# At1g27435 Uncharacterized protein, Arabidopsis thaliana

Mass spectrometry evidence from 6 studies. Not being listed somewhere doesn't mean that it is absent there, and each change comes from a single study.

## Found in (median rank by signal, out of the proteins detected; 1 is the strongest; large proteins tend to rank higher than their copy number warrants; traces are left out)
- mature pollen [rank 1500 of 3700 (1 study)]
- root [rank 3900 of 7100 (2 studies, 2500 to 5300)]

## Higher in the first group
- seeds of Arabidopsis thaliana accession Col-0; imbibed (48 h) vs after-ripened seeds, monosomal fraction: 5.9× (n=3)
- Arabidopsis thaliana Col-0 plants; nitrogen starvation vs control with nitrogen: 2.2× (n=4)
- Arabidopsis thaliana plants; nitrogen starvation vs control with nitrogen, in atg5 knockout: 2.7× (n=4)

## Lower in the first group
- seeds of Arabidopsis thaliana accession Cvi-0 vs seeds of Arabidopsis thaliana accession Col-0; Cvi-0 vs Col-0, imbibed seeds, monosomal fraction: 5.2× (n=3)

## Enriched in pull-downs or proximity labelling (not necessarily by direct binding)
- anti-HA pull-downs from mitochondria purified from Arabidopsis thaliana; mtIF3-HA pull-down vs wild-type control pull-down: 7.2× (n=2)